**cct2.S (CCT-beta) in Xenopus laevis**

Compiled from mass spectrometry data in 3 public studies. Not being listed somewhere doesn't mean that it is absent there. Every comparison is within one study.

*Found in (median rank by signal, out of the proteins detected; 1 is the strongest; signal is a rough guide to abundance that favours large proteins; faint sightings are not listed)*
- animal cap blastomeres — #150 of 740 (1 study)
- D11 blastomere — #170 of 430 (1 study)

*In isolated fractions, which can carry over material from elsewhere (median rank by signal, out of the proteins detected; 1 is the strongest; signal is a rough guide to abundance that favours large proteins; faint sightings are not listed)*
- egg extract, sucrose gradient fraction — #3 of 2000 (1 study)
- D11 blastomere, aspirated subcellular portion — #130 of 1200 (1 study)